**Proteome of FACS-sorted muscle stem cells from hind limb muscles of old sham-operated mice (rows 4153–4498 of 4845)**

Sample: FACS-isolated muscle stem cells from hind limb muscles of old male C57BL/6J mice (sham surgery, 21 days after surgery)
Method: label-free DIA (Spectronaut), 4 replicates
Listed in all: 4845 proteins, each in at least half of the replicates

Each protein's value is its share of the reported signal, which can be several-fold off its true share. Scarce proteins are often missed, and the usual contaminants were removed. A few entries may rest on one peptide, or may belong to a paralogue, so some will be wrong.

gene,protein id,abundance (ppm),seen in
Fer,P70451,14,4/4
Isca1,Q9D924,14,3/4
Ints6,Q6PCM2,14,4/4
Itpr3,P70227,14,4/4
Ccdc25,Q78PG9,14,4/4
Pak1,O88643,14,3/4
L3mbtl3,Q8BLB7,13,4/4
Ntpcr,Q9CQA9,13,4/4
Arvcf,P98203,13,4/4
Sfswap,Q3USH5,13,4/4
Gtf2e2,Q9D902,13,4/4
Mrpl11,Q9CQF0,13,4/4
Stat6,P52633,13,4/4
Ints12,Q9D168,13,4/4
Tap1,P21958,13,4/4
Tradd,Q3U0V2,13,4/4
Gstm3,P19639,13,3/4
Fam114a2,Q8VE88,13,4/4
Abcf3,Q8K268,13,4/4
Ngfr,Q9Z0W1,13,3/4
Dnajc5,P60904,13,4/4
Snx4,Q91YJ2,13,4/4
Atg4b,Q8BGE6,13,3/4
Golga7,Q91W53,13,4/4
Unk,Q8BL48,13,4/4
Icmt,Q9EQK7,13,4/4
Rpp38,Q80UU2,13,4/4
Dnajc2,P54103,13,4/4
Sh3d19,Q91X43,13,4/4
Glrx5,Q80Y14,13,4/4
Ehmt2,Q9Z148,13,4/4
Mrpl48,Q8JZS9,13,4/4
Mrpl9,Q99N94,13,4/4
Tnrc6b,Q8BKI2,13,4/4
Prune1,Q8BIW1,13,4/4
Urb1,Q571H0,13,4/4
Cog7,Q3UM29,13,4/4
Eif2b1,Q99LC8,13,4/4
Rilpl1,Q9JJC6,13,4/4
Fndc3b,Q6NWW9,13,4/4
Fads2,Q9Z0R9,13,3/4
Fhod1,Q6P9Q4,13,4/4
Scamp2,Q9ERN0,13,4/4
Med21,Q9CQ39,13,4/4
Dennd4c,A6H8H2,13,4/4
Iqsec1,Q8R0S2,13,4/4
Dbn1,Q9QXS6,13,4/4
Nol3,Q9D1X0,13,4/4
Creg1,O88668,13,4/4
Itpr2,Q9Z329,13,4/4
Atg5,Q99J83,13,4/4
Wdr4,Q9EP82,13,4/4
Tap2,P36371,13,4/4
Ece1,Q4PZA2,13,4/4
Emb,P21995,13,4/4
Dcun1d5,Q9CXV9,13,4/4
Arfgef2,A2A5R2,13,4/4
Q9CWU4,Q9CWU4,13,4/4
Utp23,Q9CX11,13,4/4
Tmem245,B1AZA5,13,4/4
Zmym2,Q9CU65,13,4/4
Srgap2/Srgap1,Q91Z67,13,4/4
Bcl2l1,Q64373,13,4/4
Zfyve21,Q8VCM3,13,2/4
Wdr77,Q99J09,13,4/4
Pi4k2a,Q2TBE6,13,4/4
Txndc16,Q7TN22,13,4/4
Mrpl40,Q9Z2Q5,13,4/4
Trim33,Q99PP7,13,4/4
Cdk7,Q03147,13,4/4
Rnf213,E9Q555,13,4/4
Acbd6,Q9D061,13,3/4
Tshz3,Q8CGV9,13,4/4
Irs1,P35569,13,4/4
Mrps18a,Q99N85,13,4/4
Senp1,P59110,13,2/4
Cbx6,Q9DBY5,13,4/4
Dhx29,Q6PGC1,12,4/4
Sh3bgr,Q9WUZ7,12,3/4
Notch2,O35516,12,4/4
Setd3,Q91WC0,12,4/4
Cog6,Q8R3I3,12,4/4
Tbc1d5,Q80XQ2,12,4/4
Scyl2,Q8CFE4,12,4/4
Elf2,Q9JHC9,12,4/4
Washc4,Q3UMB9,12,4/4
Agpat4,Q8K4X7,12,4/4
Rrp7a,Q9D1C9,12,4/4
Glt8d1,Q6NSU3,12,4/4
Eif4enif1,Q9EST3,12,4/4
Os9,Q8K2C7,12,4/4
Cryzl1,Q921W4,12,4/4
Pacs1,Q8K212,12,4/4
Trmt10c,Q3UFY8,12,4/4
Trappc6b,Q9D289,12,4/4
Nufip2,Q5F2E7,12,4/4
Nabp2,Q8R2Y9,12,4/4
Tcp11l1,Q8BTG3,12,4/4
Gtf3c1,Q8K284,12,4/4
Sdr39u1,Q5M8N4,12,4/4
Gstm7,Q80W21,12,2/4
Sirt1,Q923E4,12,4/4
Kpna6,O35345,12,4/4
Rbbp6,P97868,12,4/4
Msl1,Q6PDM1,12,4/4
Cdk13,Q69ZA1,12,4/4
Bet1,O35623,12,4/4
Guk1,Q64520,12,4/4
Alpl,P09242,12,4/4
Q922M7,Q922M7,12,4/4
Ube4b,Q9ES00,12,4/4
Mt-Cyb,P00158,12,4/4
Ncor1,Q60974,12,4/4
Muc6,Q80T03,12,3/4
Tbc1d10a,P58802,12,4/4
Sars2,Q9JJL8,12,4/4
Ufsp2,Q99K23,12,4/4
Spg21,Q9CQC8,12,3/4
Cmbl,Q8R1G2,12,4/4
Esam,Q925F2,12,3/4
Slirp,Q9D8T7,12,3/4
Trrap,Q80YV3,12,4/4
Rabgap1,A2AWA9,12,4/4
Eif2b2,Q99LD9,12,4/4
Fntb,Q8K2I1,12,4/4
Crtc1,Q68ED7,12,3/4
Washc5,Q8C2E7,12,4/4
Atg7,Q9D906,12,4/4
Sync,Q9EPM5,12,4/4
Fcf1,Q9CTH6,12,4/4
Dxo,O70348,12,4/4
Med17,Q8VCD5,12,4/4
Slc1a5,P51912,12,4/4
Gbp3,Q61107,12,4/4
Pdcl,Q9DBX2,12,4/4
Nsun5,Q8K4F6,12,4/4
Daxx,O35613,12,4/4
Ppp4r3b,Q922R5,11,4/4
Mphosph10,Q810V0,11,4/4
Ppp1r11,Q8K1L5,11,3/4
Cnot7,Q60809,11,4/4
Retreg2,Q6NS82,11,4/4
Mrpl45,Q9D0Q7,11,4/4
Nefh,P19246,11,3/4
Utp15,Q8C7V3,11,4/4
Xpa,Q64267,11,3/4
Nop9,Q8BMC4,11,4/4
Mvd,Q99JF5,11,4/4
Pcyox1l,Q8C7K6,11,3/4
Taf9b,Q6NZA9,11,4/4
Cpox,P36552,11,4/4
Echdc3,Q9D7J9,11,4/4
Nhej1,Q3KNJ2,11,4/4
Syf2,Q9D198,11,4/4
Tdrd7,Q8K1H1,11,4/4
Tbrg4,Q91YM4,11,4/4
Dnttip1,Q99LB0,11,2/4
Sat2,Q6P8J2,11,4/4
Kri1,Q8VDQ9,11,4/4
Dhx8,A2A4P0,11,4/4
Hspa14,Q99M31,11,4/4
Nom1,Q3UFM5,11,3/4
Zeb1,Q64318,11,4/4
Col3a1,P08121,11,2/4
Gpsm1,Q6IR34,11,4/4
Kat8,Q9D1P2,11,2/4
Riox1,Q9JJF3,11,4/4
Mib1,Q80SY4,11,3/4
Vps52,Q8C754,11,3/4
Afg2a,Q3UMC0,11,4/4
Znf385a,Q8VD12,11,4/4
Mt2,P02798,11,4/4
Nsmce1,Q9D720,11,4/4
Paxbp1,P58501,11,4/4
Plxdc2,Q9DC11,11,4/4
Slc38a10,Q5I012,11,4/4
D17h6s53e,Q9Z1R4,11,4/4
Vti1a,O89116,11,4/4
Mindy2,Q6PDI6,11,4/4
Ncoa2,Q61026,11,4/4
Ints7,Q7TQK1,11,4/4
Wdfy3,Q6VNB8,11,3/4
Hdac6,Q9Z2V5,11,4/4
Atp6v0a1,Q9Z1G4,11,3/4
Mrps24,Q9CQV5,11,4/4
Arsa,P50428,11,3/4
Ccz1,Q8C1Y8,11,4/4
Arl8a,Q8VEH3,11,4/4
Prmt3,Q922H1,11,4/4
Tnik,P83510,11,4/4
Scaf1,Q5U4C3,11,4/4
Sirpa,P97797,11,4/4
Ubap2,Q91VX2,11,4/4
Pkig,O70139,11,4/4
Relch,Q148V7,11,4/4
Spp2,Q8K1I3,11,4/4
Prpf40b,Q80W14,11,4/4
Nudt2,P56380,11,3/4
Pde5a,Q8CG03,11,3/4
Pde4d,Q01063,11,4/4
Ing1,Q9QXV3,11,4/4
Stk39,Q9Z1W9,11,4/4
Rbl2,Q64700,11,4/4
Trim32,Q8CH72,11,4/4
Fam234a,Q8C0Z1,11,3/4
Tbc1d23,Q8K0F1,11,4/4
Snx33,Q4VAA7,10,4/4
Utp4,Q8R2N2,10,4/4
Ptpn13,Q64512,10,4/4
Znf280d,Q68FE8,10,4/4
Skt,A2AQ25,10,4/4
Spry1,Q9QXV9,10,4/4
Ubl4a,P21126,10,4/4
Mphosph8,Q3TYA6,10,4/4
Ldlrap1,Q8C142,10,4/4
Nccrp1,G3X9C2,10,4/4
Galnt16,Q9JJ61,10,3/4
Dnajc1,Q61712,10,4/4
Igfbp5,Q07079,10,4/4
Bpgm,P15327,10,4/4
Nbn,Q9R207,10,4/4
Gpnmb,Q99P91,10,4/4
Znf622,Q91VY9,10,4/4
Abcb11,Q9QY30,10,3/4
Mrpl44,Q9CY73,10,3/4
Rbm27,Q5SFM8,10,4/4
Maff,O54791,10,4/4
Pdia5,Q921X9,10,4/4
Tdp1,Q8BJ37,10,4/4
Agps,Q8C0I1,10,4/4
Ccnt1,Q9QWV9,10,4/4
Trio,Q0KL02,10,4/4
Dst,Q91ZU6,10,4/4
Prex1,Q69ZK0,10,4/4
Atp6ap1,Q9R1Q9,10,4/4
Dab2,P98078,10,4/4
Angptl2,Q9R045,10,4/4
Glb1,P23780,10,3/4
Spats2,Q8K1N4,10,4/4
Anapc5,Q8BTZ4,10,4/4
Ephx3,Q3V1F8,10,4/4
Znfx1,Q8R151,9.9,4/4
Mrpl58,Q8R035,9.9,4/4
Spg7,Q3ULF4,9.9,4/4
Rtn4ip1,Q924D0,9.8,4/4
Ptprz1,B9EKR1,9.8,4/4
Triap1,Q9D8Z2,9.8,4/4
Med24,Q99K74,9.8,4/4
Map3k5,O35099,9.8,4/4
Npr2,Q6VVW5,9.8,4/4
Cxxc1,Q9CWW7,9.8,4/4
Tma16,Q9CR02,9.7,3/4
Eif4ebp2,P70445,9.7,3/4
Agpat2,Q8K3K7,9.7,4/4
Chordc1,Q9D1P4,9.7,4/4
Crabp1,P62965,9.7,2/4
C4b,P01029,9.7,3/4
Commd8,Q9CZG3,9.7,4/4
Asap1,Q9QWY8,9.7,4/4
Uqcr11,Q9CPX8,9.6,3/4
Q5EBG8,Q5EBG8,9.6,4/4
Smarcal1,Q8BJL0,9.6,4/4
Dusp15,Q8R4V2,9.5,4/4
Prkcb,P68404,9.5,4/4
Ercc2,O08811,9.5,4/4
Mettl13,Q91YR5,9.5,4/4
Edc3,Q8K2D3,9.5,4/4
Pde1b,Q01065,9.5,4/4
Ptprd,Q64487,9.5,4/4
Irs2,P81122,9.5,4/4
Cog3,Q8CI04,9.4,4/4
Tox3/Tox4,Q80W03,9.4,4/4
Fuom,Q8R2K1,9.4,4/4
Mxra8,Q9DBV4,9.4,4/4
Wtip,Q7TQJ8,9.4,4/4
Snip1,Q8BIZ6,9.4,4/4
Pum2,Q80U58,9.4,4/4
Ezh1,P70351,9.4,3/4
Fbxo6,Q9QZN4,9.4,3/4
Abcb6,Q9DC29,9.4,4/4
Dnm3,Q8BZ98,9.4,4/4
Gigyf1,Q99MR1,9.4,3/4
Casp7,P97864,9.3,3/4
Mrps18b,Q99N84,9.3,4/4
Mospd2,Q9CWP6,9.3,4/4
Med15,Q924H2,9.3,4/4
Med29,Q9DB91,9.3,4/4
Nck2,O55033,9.2,4/4
P03987,P03987,9.2,2/4
Rhot2,Q8JZN7,9.2,4/4
Paxip1,Q6NZQ4,9.2,4/4
Mtpap,Q9D0D3,9.2,3/4
Pwwp3a,Q6DID5,9.2,4/4
Pik3c3,Q6PF93,9.2,3/4
Ccdc51,Q3URS9,9.2,4/4
Eml3,Q8VC03,9.1,4/4
Nol10,Q5RJG1,9.1,4/4
Phf8,Q80TJ7,9.1,4/4
Cenpc,P49452,9.1,4/4
Rpp14,Q9CQH8,9.1,4/4
Fdx2,Q9CPW2,9.1,4/4
Zfpl1,Q9DB43,9.1,4/4
Tubgcp2,Q921G8,9.1,3/4
Lnpk,Q7TQ95,9.1,4/4
Fgfr4,Q03142,9,3/4
Med23,Q80YQ2,9,4/4
Arl2bp,Q9D385,9,4/4
Hmbs,P22907,9,4/4
Spty2d1,Q68FG3,9,3/4
Mfn1,Q811U4,9,4/4
Cebpd,Q00322,9,3/4
Klf3,Q60980,8.9,4/4
Armcx2,Q6A058,8.9,4/4
Ccnk,O88874,8.9,4/4
Psmg3,Q9CZH3,8.9,4/4
Ddx55,Q6ZPL9,8.8,3/4
Arhgap5,P97393,8.8,4/4
Nmnat3,Q99JR6,8.8,3/4
Taf10,Q8K0H5,8.8,4/4
Mrpl19,Q9D338,8.8,4/4
Rptor,Q8K4Q0,8.8,4/4
Maip1,Q8BHE8,8.7,4/4
Nat2,P50295,8.7,4/4
Armt1,A6H630,8.7,4/4
Caskin2,Q8VHK1,8.7,3/4
Arl6,O88848,8.7,4/4
Erlec1,Q8VEH8,8.6,4/4
Noc2l,Q9WV70,8.6,3/4
Ino80c,Q8BHA0,8.6,4/4
Gnl2,Q99LH1,8.6,4/4
Smim12,Q78RX3,8.5,4/4
Ptpn2,Q06180,8.5,4/4
Ube2g2,P60605,8.5,3/4
Ppp1r10,Q80W00,8.5,4/4
Pm20d1,Q8C165,8.5,4/4
Mrpl55,Q9CZ83,8.5,2/4
Tatdn1,Q6P8M1,8.5,4/4
Plekha1,Q8BUL6,8.5,3/4
Taf1,Q80UV9,8.5,4/4
Ctsh,P49935,8.5,3/4
Nfkb2,Q9WTK5,8.4,3/4
Coil,Q5SU73,8.4,4/4
Hcfc2,Q9D968,8.4,4/4
Sap30l,Q5SQF8,8.4,3/4
Vps53,Q8CCB4,8.4,3/4
Kif3a,P28741,8.4,3/4